## Ufd4 E3 ubiquitin-protein ligase Ufd4, Drosophila melanogaster

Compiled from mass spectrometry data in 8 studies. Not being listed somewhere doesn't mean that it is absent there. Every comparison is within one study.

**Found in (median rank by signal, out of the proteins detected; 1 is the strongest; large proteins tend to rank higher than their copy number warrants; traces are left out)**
• prepupa — #1200 of 6900 (1 study)
• larva — #1200 of 5000 (1 study)
• S2R+ cells — #1200 of 4200 (1 study)
• testis — #1800 of 5700 (1 study)
• head — #2900 of 5800 (2 studies, 2900 to 3000)

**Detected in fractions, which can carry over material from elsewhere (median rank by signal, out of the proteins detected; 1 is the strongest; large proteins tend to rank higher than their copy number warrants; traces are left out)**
• S2 cells, lipid droplets — #360 of 4100 (1 study)

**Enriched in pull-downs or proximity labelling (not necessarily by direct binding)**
• Armi wild-type IP vs control IP, in immunoprecipitates from DTME-crosslinked ovaries of Drosophila melanogaster: 3.1x (n=3)
• Armi KA mutant IP vs control IP, in immunoprecipitates from DTME-crosslinked ovaries of Drosophila melanogaster: 2.7x (n=3)
• Nanos-GFP pull-down vs GFP alone, in anti-GFP pull-downs from ovaries of transgenic Drosophila melanogaster flies: 7.2x (n=3)